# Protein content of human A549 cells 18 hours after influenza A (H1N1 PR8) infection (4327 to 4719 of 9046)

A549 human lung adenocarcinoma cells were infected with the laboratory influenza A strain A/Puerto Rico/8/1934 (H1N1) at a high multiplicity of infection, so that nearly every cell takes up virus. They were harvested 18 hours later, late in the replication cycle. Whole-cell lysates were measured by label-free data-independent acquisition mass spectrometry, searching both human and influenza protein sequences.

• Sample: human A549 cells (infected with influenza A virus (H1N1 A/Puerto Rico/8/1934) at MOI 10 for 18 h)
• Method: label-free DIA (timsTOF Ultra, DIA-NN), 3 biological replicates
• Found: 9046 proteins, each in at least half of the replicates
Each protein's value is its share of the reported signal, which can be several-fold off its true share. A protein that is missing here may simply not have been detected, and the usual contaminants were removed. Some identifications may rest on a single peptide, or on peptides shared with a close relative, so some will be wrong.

| gene name | protein | abundance (ppm) |
| --- | --- | --- |
| EP300 | Histone acetyltransferase p300 | 24 |
| EIF4E2 | Eukaryotic translation initiation factor 4E type 2 | 24 |
| SNUPN | Snurportin-1 | 24 |
| COMMD6 | COMM domain-containing protein 6 | 24 |
| CENPF | Centromere protein F | 24 |
| DNASE2 | Deoxyribonuclease-2-alpha | 24 |
| DHODH | Dihydroorotate dehydrogenase (quinone), mitochondrial | 24 |
| COG8 | Conserved oligomeric Golgi complex subunit 8 | 24 |
| POLB | DNA polymerase beta | 24 |
| TMEM147 | BOS complex subunit TMEM147 | 24 |
| ACOX3 | Peroxisomal acyl-coenzyme A oxidase 3 | 24 |
| C8orf82 | UPF0598 protein C8orf82 | 24 |
| DHX57 | Putative ATP-dependent RNA helicase DHX57 | 24 |
| CDK13 | Cyclin-dependent kinase 13 | 24 |
| SURF1 | Surfeit locus protein 1 | 24 |
| ATP2C1 | Calcium-transporting ATPase type 2C member 1 | 24 |
| METTL17 | Ribosome assembly protein METTL17, mitochondrial | 24 |
| CC2D1B | Coiled-coil and C2 domain-containing protein 1B | 24 |
| MPHOSPH6 | M-phase phosphoprotein 6 | 24 |
| PEG10 | Retrotransposon-derived protein PEG10 | 24 |
| USP36 | Ubiquitin carboxyl-terminal hydrolase 36 | 24 |
| RBM7 | RNA-binding protein 7 | 24 |
| MCRIP1 | Mapk-regulated corepressor-interacting protein 1 | 24 |
| RABGEF1 | Rab5 GDP/GTP exchange factor | 24 |
| RAB5B | Ras-related protein Rab-5B | 24 |
| LMF2 | Lipase maturation factor 2 | 24 |
| DCAF11 | DDB1- and CUL4-associated factor 11 | 24 |
| SERPINA3 | Alpha-1-antichymotrypsin | 24 |
| RAF1 | RAF proto-oncogene serine/threonine-protein kinase | 24 |
| NIN | Ninein | 24 |
| BAK1 | Bcl-2 homologous antagonist/killer | 24 |
| RANBP9 | Ran-binding protein 9 | 24 |
| LGALSL | Galectin-related protein | 24 |
| RUSF1 | RUS family member 1 | 24 |
| GGACT | Gamma-glutamylaminecyclotransferase | 24 |
| ITPRIP | Inositol 1,4,5-trisphosphate receptor-interacting protein | 24 |
| HGD | Homogentisate 1,2-dioxygenase | 24 |
| FAM120B | Constitutive coactivator of peroxisome proliferator-activated receptor gamma | 24 |
| SSNA1 | Microtubule nucleation factor SSNA1 | 24 |
| GFER | FAD-linked sulfhydryl oxidase ALR | 24 |
| XIAP | E3 ubiquitin-protein ligase XIAP | 24 |
| MLST8 | Target of rapamycin complex subunit LST8 | 24 |
| VIRMA | Protein virilizer homolog | 24 |
| ZC3HC1 | Zinc finger C3HC-type protein 1 | 24 |
| PMS1 | PMS1 protein homolog 1 | 24 |
| RIOK2 | Serine/threonine-protein kinase RIO2 | 24 |
| RICTOR | Rapamycin-insensitive companion of mTOR | 24 |
| PTPRJ | Receptor-type tyrosine-protein phosphatase eta | 24 |
| ALDH1A3 | Retinaldehyde dehydrogenase 3 | 24 |
| RAB23 | Ras-related protein Rab-23 | 24 |
| WDR37 | WD repeat-containing protein 37 | 24 |
| PRKRIP1 | PRKR-interacting protein 1 | 24 |
| DHRS1 | Dehydrogenase/reductase SDR family member 1 | 24 |
| KIAA1671 | Uncharacterized protein KIAA1671 | 24 |
| ZNF114 | Zinc finger protein 114 | 23 |
| IQSEC1 | IQ motif and SEC7 domain-containing protein 1 | 23 |
| SNCA | Alpha-synuclein | 23 |
| VPS26C | Vacuolar protein sorting-associated protein 26C | 23 |
| COX14 | Cytochrome c oxidase assembly protein COX14 | 23 |
| DAPK3 | Death-associated protein kinase 3 | 23 |
| NKIRAS1 | NF-kappa-B inhibitor-interacting Ras-like protein 1 | 23 |
| POLR1F | DNA-directed RNA polymerase I subunit RPA43 | 23 |
| FBXO6 | F-box only protein 6 | 23 |
| TYMP | Thymidine phosphorylase | 23 |
| HSPA13 | Heat shock 70 kDa protein 13 | 23 |
| CHD2 | Chromodomain-helicase-DNA-binding protein 2 | 23 |
| RPS6KA1 | Ribosomal protein S6 kinase alpha-1 | 23 |
| POU2F1 | POU domain, class 2, transcription factor 1 | 23 |
| ZWILCH | Protein zwilch homolog | 23 |
| GMPPB | Mannose-1-phosphate guanylyltransferase catalytic subunit beta | 23 |
| ERN1 | Serine/threonine-protein kinase/endoribonuclease IRE1 | 23 |
| RNF25 | E3 ubiquitin-protein ligase RNF25 | 23 |
| PRODH | Proline dehydrogenase 1, mitochondrial | 23 |
| MRPS17 | Small ribosomal subunit protein uS17m | 23 |
| C1orf174 | UPF0688 protein C1orf174 | 23 |
| KATNB1 | Katanin p80 WD40 repeat-containing subunit B1 | 23 |
| SRA1 | Steroid receptor RNA activator 1 | 23 |
| PPFIA1 | Liprin-alpha-1 | 23 |
| MAP4K4 | Mitogen-activated protein kinase kinase kinase kinase 4 | 23 |
| MED4 | Mediator of RNA polymerase II transcription subunit 4 | 23 |
| SNRNP27 | U4/U6.U5 small nuclear ribonucleoprotein 27 kDa protein | 23 |
| VPS37B | Vacuolar protein sorting-associated protein 37B | 23 |
| NEDD1 | Protein NEDD1 | 23 |
| RHBDF2 | Inactive rhomboid protein 2 | 23 |
| CLCN7 | H(+)/Cl(-) exchange transporter 7 | 23 |
| SMARCAD1 | SWI/SNF-related matrix-associated actin-dependent regulator of chromatin subfamily A containing DEAD/H box 1 | 23 |
| SLC9A6 | Sodium/hydrogen exchanger 6 | 23 |
| HECTD3 | E3 ubiquitin-protein ligase HECTD3 | 23 |
| PPP2R1B | Serine/threonine-protein phosphatase 2A 65 kDa regulatory subunit A beta isoform | 23 |
| BORCS8 | BLOC-1-related complex subunit 8 | 23 |
| ENOSF1 | Mitochondrial enolase superfamily member 1 | 23 |
| ADAM9 | Disintegrin and metalloproteinase domain-containing protein 9 | 23 |
| MED16 | Mediator of RNA polymerase II transcription subunit 16 | 23 |
| EXD2 | Exonuclease 3'-5' domain-containing protein 2 | 23 |
| YY1 | Transcriptional repressor protein YY1 | 23 |
| NR2C2AP | Nuclear receptor 2C2-associated protein | 23 |
| NGLY1 | Peptide-N(4)-(N-acetyl-beta-glucosaminyl)asparagine amidase | 23 |
| LENG9 | Leukocyte receptor cluster member 9 | 23 |
| TUBGCP4 | Gamma-tubulin complex component 4 | 23 |
| TRAPPC13 | Trafficking protein particle complex subunit 13 | 23 |
| NFKBIA | NF-kappa-B inhibitor alpha | 23 |
| SPRYD7 | SPRY domain-containing protein 7 | 23 |
| CD81 | CD81 antigen | 23 |
| FBXL17 | F-box/LRR-repeat protein 17 | 23 |
| MAP4K2 | Mitogen-activated protein kinase kinase kinase kinase 2 | 23 |
| HID1 | Protein HID1 | 23 |
| CYP4F12 | Cytochrome P450 4F12 | 23 |
| PPP1R18 | Phostensin | 23 |
| FITM2 | Acyl-coenzyme A diphosphatase FITM2 | 23 |
| IGF2BP2 | Insulin-like growth factor 2 mRNA-binding protein 2 | 23 |
| MLLT1 | Protein ENL | 23 |
| TSC22D3 | TSC22 domain family protein 3 | 23 |
| CCDC134 | Coiled-coil domain-containing protein 134 | 23 |
| CDC40 | Pre-mRNA-processing factor 17 | 23 |
| RFK | Riboflavin kinase | 23 |
| ARID2 | AT-rich interactive domain-containing protein 2 | 23 |
| BABAM2 | BRISC and BRCA1-A complex member 2 | 23 |
| D2HGDH | D-2-hydroxyglutarate dehydrogenase, mitochondrial | 23 |
| NHLRC3 | NHL repeat-containing protein 3 | 23 |
| SPAG1 | Sperm-associated antigen 1 | 23 |
| SNX8 | Sorting nexin-8 | 23 |
| RHOF | Rho-related GTP-binding protein RhoF | 23 |
| DAG1 | Dystroglycan 1 | 23 |
| CHDH | Choline dehydrogenase, mitochondrial | 23 |
| VPS53 | Vacuolar protein sorting-associated protein 53 homolog | 23 |
| DDX60L | Probable ATP-dependent RNA helicase DDX60-like | 23 |
| PCIF1 | mRNA (2'-O-methyladenosine-N(6)-)-methyltransferase | 23 |
| NUDT2 | Bis(5'-nucleosyl)-tetraphosphatase [asymmetrical] | 23 |
| UBXN7 | UBX domain-containing protein 7 | 23 |
| FIG4 | Polyphosphoinositide phosphatase | 23 |
| CSNK1D | Casein kinase I isoform delta | 23 |
| BBC3 | Bcl-2-binding component 3, isoforms 1/2 | 23 |
| HEATR6 | HEAT repeat-containing protein 6 | 23 |
| TIMM8B | Mitochondrial import inner membrane translocase subunit Tim8 B | 23 |
| GPR107 | Protein GPR107 | 23 |
| AGTPBP1 | Cytosolic carboxypeptidase 1 | 23 |
| HLTF | Helicase-like transcription factor | 23 |
| MIF4GD | MIF4G domain-containing protein | 23 |
| UBAC2 | Ubiquitin-associated domain-containing protein 2 | 23 |
| L3HYPDH | Trans-3-hydroxy-L-proline dehydratase | 23 |
| PDP1 | [Pyruvate dehydrogenase [acetyl-transferring]]-phosphatase 1, mitochondrial | 23 |
| BLOC1S3 | Biogenesis of lysosome-related organelles complex 1 subunit 3 | 23 |
| SAMD4B | Protein Smaug homolog 2 | 23 |
| INPP5F | Phosphatidylinositide phosphatase SAC2 | 23 |
| CP | Ceruloplasmin | 23 |
| RBM6 | RNA-binding protein 6 | 23 |
| TMUB1 | Transmembrane and ubiquitin-like domain-containing protein 1 | 23 |
| ARHGEF2 | Rho guanine nucleotide exchange factor 2 | 23 |
| NRBF2 | Nuclear receptor-binding factor 2 | 23 |
| PPP4R2 | Serine/threonine-protein phosphatase 4 regulatory subunit 2 | 23 |
| ARRDC1 | Arrestin domain-containing protein 1 | 23 |
| MTM1 | Myotubularin | 23 |
| COG3 | Conserved oligomeric Golgi complex subunit 3 | 23 |
| SPATA31F1 | Protein SPATA31F1 | 23 |
| ASCC2 | Activating signal cointegrator 1 complex subunit 2 | 23 |
| PPHLN1 | Periphilin-1 | 23 |
| CNPY4 | Protein canopy homolog 4 | 23 |
| TK2 | Thymidine kinase 2, mitochondrial | 23 |
| UQCC1 | Ubiquinol-cytochrome c reductase complex assembly factor 1 | 23 |
| BAD | Bcl2-associated agonist of cell death | 23 |
| STS | Steryl-sulfatase | 23 |
| RDH13 | Retinol dehydrogenase 13 | 22 |
| PNKP | Bifunctional polynucleotide phosphatase/kinase | 22 |
| ZMAT2 | Zinc finger matrin-type protein 2 | 22 |
| CETN2 | Centrin-2 | 22 |
| MORC3 | MORC family CW-type zinc finger protein 3 | 22 |
| NBEAL1 | Neurobeachin-like protein 1 | 22 |
| NDUFAF5 | Arginine-hydroxylase NDUFAF5, mitochondrial | 22 |
| PQBP1 | Polyglutamine-binding protein 1 | 22 |
| KBTBD6 | Kelch repeat and BTB domain-containing protein 6 | 22 |
| IER3IP1 | Immediate early response 3-interacting protein 1 | 22 |
| PLPP3 | Phospholipid phosphatase 3 | 22 |
| SPDL1 | Protein Spindly | 22 |
| MUC5AC | Mucin-5AC | 22 |
| SUCO | SUN domain-containing ossification factor | 22 |
| VPS13A | Intermembrane lipid transfer protein VPS13A | 22 |
| IRF7 | Interferon regulatory factor 7 | 22 |
| BOD1L1 | Biorientation of chromosomes in cell division protein 1-like 1 | 22 |
| ZFYVE19 | Abscission/NoCut checkpoint regulator | 22 |
| METTL9 | Protein-L-histidine N-pros-methyltransferase | 22 |
| SLC22A3 | Solute carrier family 22 member 3 | 22 |
| DDX3Y | ATP-dependent RNA helicase DDX3Y | 22 |
| GOLM2 | Protein GOLM2 | 22 |
| HPS3 | BLOC-2 complex member HPS3 | 22 |
| HPF1 | Histone PARylation factor 1 | 22 |
| AHR | Aryl hydrocarbon receptor | 22 |
| TMEM65 | Transmembrane protein 65 | 22 |
| MTMR10 | Myotubularin-related protein 10 | 22 |
| GALC | Galactocerebrosidase | 22 |
| PTEN | Phosphatidylinositol 3,4,5-trisphosphate 3-phosphatase and dual-specificity protein phosphatase PTEN | 22 |
| PLEKHO2 | Pleckstrin homology domain-containing family O member 2 | 22 |
| IRF5 | Interferon regulatory factor 5 | 22 |
| STAT5B | Signal transducer and activator of transcription 5B | 22 |
| NME7 | Nucleoside diphosphate kinase homolog 7 | 22 |
| SLC2A6 | Solute carrier family 2, facilitated glucose transporter member 6 | 22 |
| MFHAS1 | Malignant fibrous histiocytoma-amplified sequence 1 | 22 |
| EIF2D | Eukaryotic translation initiation factor 2D | 22 |
| SLC39A14 | Metal cation symporter ZIP14 | 22 |
| COQ6 | Ubiquinone biosynthesis monooxygenase COQ6, mitochondrial | 22 |
| MMS19 | MMS19 nucleotide excision repair protein homolog | 22 |
| MAD1L1 | Mitotic spindle assembly checkpoint protein MAD1 | 22 |
| POLR2I | DNA-directed RNA polymerase II subunit RPB9 | 22 |
| CHUK | Inhibitor of nuclear factor kappa-B kinase subunit alpha | 22 |
| TMUB2 | Transmembrane and ubiquitin-like domain-containing protein 2 | 22 |
| CHCHD4 | Mitochondrial intermembrane space import and assembly protein 40 | 22 |
| VPS39 | Vam6/Vps39-like protein | 22 |
| CLNS1A | Methylosome subunit pICln | 22 |
| METTL14 | N(6)-adenosine-methyltransferase non-catalytic subunit METTL14 | 22 |
| PKD2 | Polycystin-2 | 22 |
| MSMO1 | Methylsterol monooxygenase 1 | 22 |
| SAC3D1 | SAC3 domain-containing protein 1 | 22 |
| PLAAT3 | Phospholipase A and acyltransferase 3 | 22 |
| HAUS2 | HAUS augmin-like complex subunit 2 | 22 |
| STK10 | Serine/threonine-protein kinase 10 | 22 |
| HSBP1 | Heat shock factor-binding protein 1 | 22 |
| SLC4A7 | Sodium bicarbonate cotransporter 3 | 22 |
| EXPH5 | Exophilin-5 | 22 |
| GNG5 | Guanine nucleotide-binding protein G(I)/G(S)/G(O) subunit gamma-5 | 22 |
| NUMBL | Numb-like protein | 22 |
| MEN1 | Menin | 22 |
| SRFBP1 | Serum response factor-binding protein 1 | 22 |
| POLR3F | DNA-directed RNA polymerase III subunit RPC6 | 22 |
| NUP43 | Nucleoporin Nup43 | 22 |
| HSF1 | Heat shock factor protein 1 | 22 |
| TTC1 | Tetratricopeptide repeat protein 1 | 22 |
| SOS1 | Son of sevenless homolog 1 | 22 |
| ARMC8 | Armadillo repeat-containing protein 8 | 22 |
| CPVL | Probable serine carboxypeptidase CPVL | 22 |
| IRS2 | Insulin receptor substrate 2 | 22 |
| SMARCC1 | SWI/SNF complex subunit SMARCC1 | 22 |
| CYFIP2 | Cytoplasmic FMR1-interacting protein 2 | 22 |
| CYBRD1 | Plasma membrane ascorbate-dependent reductase CYBRD1 | 22 |
| HEATR5B | HEAT repeat-containing protein 5B | 22 |
| GRB14 | Growth factor receptor-bound protein 14 | 22 |
| FOXK2 | Forkhead box protein K2 | 22 |
| UAP1 | UDP-N-acetylhexosamine pyrophosphorylase | 22 |
| LRP1 | Prolow-density lipoprotein receptor-related protein 1 | 22 |
| AGPAT3 | 1-acyl-sn-glycerol-3-phosphate acyltransferase gamma | 22 |
| LHPP | Phospholysine phosphohistidine inorganic pyrophosphate phosphatase | 22 |
| ASH2L | Set1/Ash2 histone methyltransferase complex subunit ASH2 | 22 |
| ZNF618 | Zinc finger protein 618 | 22 |
| SCFD2 | Sec1 family domain-containing protein 2 | 22 |
| RPAP1 | RNA polymerase II-associated protein 1 | 22 |
| BIN1 | Myc box-dependent-interacting protein 1 | 22 |
| RIN1 | Ras and Rab interactor 1 | 22 |
| GLCE | D-glucuronyl C5-epimerase | 22 |
| PCBD2 | Pterin-4-alpha-carbinolamine dehydratase 2 | 22 |
| KNOP1 | Lysine-rich nucleolar protein 1 | 22 |
| MVK | Mevalonate kinase | 22 |
| MRPL42 | Large ribosomal subunit protein mL42 | 22 |
| PDCD2L | Programmed cell death protein 2-like | 22 |
| ARID1B | AT-rich interactive domain-containing protein 1B | 22 |
| GINS1 | DNA replication complex GINS protein PSF1 | 22 |
| COQ5 | 2-methoxy-6-polyprenyl-1,4-benzoquinol methylase, mitochondrial | 22 |
| UBL7 | Ubiquitin-like protein 7 | 22 |
| VPS33A | Vacuolar protein sorting-associated protein 33A | 22 |
| GDA | Guanine deaminase | 22 |
| TANC1 | Protein TANC1 | 22 |
| ANKS6 | Ankyrin repeat and SAM domain-containing protein 6 | 22 |
| PAXBP1 | PAX3- and PAX7-binding protein 1 | 22 |
| NCS1 | Neuronal calcium sensor 1 | 22 |
| NGRN | Neugrin | 22 |
| MAST2 | Microtubule-associated serine/threonine-protein kinase 2 | 21 |
| CASP6 | Caspase-6 | 21 |
| DIXDC1 | Dixin | 21 |
| TBC1D31 | TBC1 domain family member 31 | 21 |
| ANKS3 | Ankyrin repeat and SAM domain-containing protein 3 | 21 |
| PTCD1 | Pentatricopeptide repeat-containing protein 1, mitochondrial | 21 |
| DMXL2 | DmX-like protein 2 | 21 |
| PHF23 | PHD finger protein 23 | 21 |
| DVL2 | Segment polarity protein dishevelled homolog DVL-2 | 21 |
| DCAF1 | DDB1- and CUL4-associated factor 1 | 21 |
| RPS19BP1 | Active regulator of SIRT1 | 21 |
| A1CF | APOBEC1 complementation factor | 21 |
| GTPBP6 | Putative GTP-binding protein 6 | 21 |
| ZNF384 | Zinc finger protein 384 | 21 |
| KCTD15 | BTB/POZ domain-containing protein KCTD15 | 21 |
| DNAJC17 | DnaJ homolog subfamily C member 17 | 21 |
| RING1 | E3 ubiquitin-protein ligase RING1 | 21 |
| BIRC2 | Baculoviral IAP repeat-containing protein 2 | 21 |
| LIAT1 | Protein LIAT1 | 21 |
| THTPA | Thiamine-triphosphatase | 21 |
| COA1 | Cytochrome c oxidase assembly factor 1 homolog | 21 |
| MCAT | Malonyl-CoA-acyl carrier protein transacylase, mitochondrial | 21 |
| TJP2 | Tight junction protein 2 | 21 |
| CCDC137 | Coiled-coil domain-containing protein 137 | 21 |
| SIAE | Sialate O-acetylesterase | 21 |
| PRKD2 | Serine/threonine-protein kinase D2 | 21 |
| NAGLU | Alpha-N-acetylglucosaminidase | 21 |
| PPM1F | Protein phosphatase 1F | 21 |
| GGA1 | ADP-ribosylation factor-binding protein GGA1 | 21 |
| RAP2C | Ras-related protein Rap-2c | 21 |
| NSMCE1 | Non-structural maintenance of chromosomes element 1 homolog | 21 |
| VPS8 | Vacuolar protein sorting-associated protein 8 homolog | 21 |
| RPP40 | Ribonuclease P protein subunit p40 | 21 |
| CXADR | Coxsackievirus and adenovirus receptor | 21 |
| TMT1A | Thiol S-methyltransferase TMT1A | 21 |
| LRRC57 | Leucine-rich repeat-containing protein 57 | 21 |
| MIER1 | Mesoderm induction early response protein 1 | 21 |
| PRRC2B | Protein PRRC2B | 21 |
| ACSS1 | Acetyl-coenzyme A synthetase 2-like, mitochondrial | 21 |
| PLCD3 | 1-phosphatidylinositol 4,5-bisphosphate phosphodiesterase delta-3 | 21 |
| CHD8 | Chromodomain-helicase-DNA-binding protein 8 | 21 |
| MYADM | Myeloid-associated differentiation marker | 21 |
| ACCS | 1-aminocyclopropane-1-carboxylate synthase-like protein 1 | 21 |
| EAPP | E2F-associated phosphoprotein | 21 |
| POLA1 | DNA polymerase alpha catalytic subunit | 21 |
| TRAPPC12 | Trafficking protein particle complex subunit 12 | 21 |
| CALB2 | Calretinin | 21 |
| TFE3 | Transcription factor E3 | 21 |
| PSMB10 | Proteasome subunit beta type-10 | 21 |
| ZNF185 | Zinc finger protein 185 | 21 |
| MMP7 | Matrilysin | 21 |
| BLTP3B | Bridge-like lipid transfer protein family member 3B | 21 |
| KCTD18 | BTB/POZ domain-containing protein KCTD18 | 21 |
| CAPN5 | Calpain-5 | 21 |
| EML3 | Echinoderm microtubule-associated protein-like 3 | 21 |
| LIMD1 | LIM domain-containing protein 1 | 21 |
| MED15 | Mediator of RNA polymerase II transcription subunit 15 | 21 |
| CC2D1A | Coiled-coil and C2 domain-containing protein 1A | 21 |
| RRN3 | RNA polymerase I-specific transcription initiation factor RRN3 | 21 |
| RNF214 | RING finger protein 214 | 21 |
| TRADD | Tumor necrosis factor receptor type 1-associated DEATH domain protein | 21 |
| MTFP1 | Mitochondrial fission process protein 1 | 21 |
| HEATR5A | HEAT repeat-containing protein 5A | 21 |
| PTRH1 | Peptidyl-tRNA hydrolase | 21 |
| CCDC186 | Coiled-coil domain-containing protein 186 | 21 |
| PANK2 | Pantothenate kinase 2, mitochondrial | 21 |
| C1GALT1C1 | C1GALT1-specific chaperone 1 | 21 |
| HELB | DNA helicase B | 21 |
| YEATS4 | YEATS domain-containing protein 4 | 21 |
| AFG2B | ATPase family gene 2 protein homolog B | 21 |
| MRPL14 | Large ribosomal subunit protein uL14m | 21 |
| PPIP5K2 | Inositol hexakisphosphate and diphosphoinositol-pentakisphosphate kinase 2 | 21 |
| RAB22A | Ras-related protein Rab-22A | 21 |
| QPCTL | Glutaminyl-peptide cyclotransferase-like protein | 21 |
| PTPN9 | Tyrosine-protein phosphatase non-receptor type 9 | 21 |
| CUSTOS | Protein CUSTOS | 21 |
| ANK1 | Ankyrin-1 | 21 |
| MRGBP | MRG/MORF4L-binding protein | 21 |
| AIDA | Axin interactor, dorsalization-associated protein | 21 |
| ALAS1 | 5-aminolevulinate synthase, non-specific, mitochondrial | 21 |
| SCAMP5 | Secretory carrier-associated membrane protein 5 | 21 |
| SNX15 | Sorting nexin-15 | 21 |
| INTS12 | Integrator complex subunit 12 | 21 |
| FAM32A | Protein FAM32A | 21 |
| DNAJB14 | DnaJ homolog subfamily B member 14 | 21 |
| POTEJ | POTE ankyrin domain family member J | 21 |
| COX17 | Cytochrome c oxidase copper chaperone | 21 |
| BPGM | Bisphosphoglycerate mutase | 21 |
| RBL2 | Retinoblastoma-like protein 2 | 21 |
| NAT1 | Arylamine N-acetyltransferase 1 | 21 |
| POLA2 | DNA polymerase alpha subunit B | 21 |
| HAX1 | HCLS1-associated protein X-1 | 21 |
| CCDC117 | Coiled-coil domain-containing protein 117 | 21 |
| EXOSC6 | Exosome complex component MTR3 | 21 |
| TFIP11 | Tuftelin-interacting protein 11 | 21 |
| GLUL | Glutamine synthetase | 20 |
| ARIH2 | E3 ubiquitin-protein ligase ARIH2 | 20 |
| DNAJC10 | DnaJ homolog subfamily C member 10 | 20 |
| RAB24 | Ras-related protein Rab-24 | 20 |
| ALS2 | Alsin | 20 |
| TK1 | Thymidine kinase, cytosolic | 20 |
| RPTOR | Regulatory-associated protein of mTOR | 20 |
| KLHL4 | Kelch-like protein 4 | 20 |
| ECD | Protein ecdysoneless homolog | 20 |
| ICMT | Protein-S-isoprenylcysteine O-methyltransferase | 20 |
| SCN4B | Sodium channel regulatory subunit beta-4 | 20 |
| IFITM10 | Interferon-induced transmembrane protein 10 | 20 |
| POP4 | Ribonuclease P protein subunit p29 | 20 |
| TRAPPC2L | Trafficking protein particle complex subunit 2-like protein | 20 |
| SLC30A9 | Proton-coupled zinc antiporter SLC30A9, mitochondrial | 20 |
| TSPAN8 | Tetraspanin-8 | 20 |
| MANEA | Glycoprotein endo-alpha-1,2-mannosidase | 20 |
| RASSF2 | Ras association domain-containing protein 2 | 20 |
| GPATCH8 | G patch domain-containing protein 8 | 20 |
| WIPI1 | WD repeat domain phosphoinositide-interacting protein 1 | 20 |
| AVEN | Cell death regulator Aven | 20 |
| HIF1AN | Hypoxia-inducible factor 1-alpha inhibitor | 20 |
| APAF1 | Apoptotic protease-activating factor 1 | 20 |
| TSEN2 | tRNA-splicing endonuclease subunit Sen2 | 20 |
| MXRA7 | Matrix-remodeling-associated protein 7 | 20 |
| PRKAR2B | cAMP-dependent protein kinase type II-beta regulatory subunit | 20 |
| CRIPT | Cysteine-rich PDZ-binding protein | 20 |
| USP28 | Ubiquitin carboxyl-terminal hydrolase 28 | 20 |
| PINX1 | PIN2/TERF1-interacting telomerase inhibitor 1 | 20 |
| FBLIM1 | Filamin-binding LIM protein 1 | 20 |
| RHBDF1 | Inactive rhomboid protein 1 | 20 |
| OGFRL1 | Opioid growth factor receptor-like protein 1 | 20 |
| OCLN | Occludin | 20 |
| TOP3B | DNA topoisomerase 3-beta-1 | 20 |
| ZNF768 | Zinc finger protein 768 | 20 |
| BCL11B | B-cell lymphoma/leukemia 11B | 20 |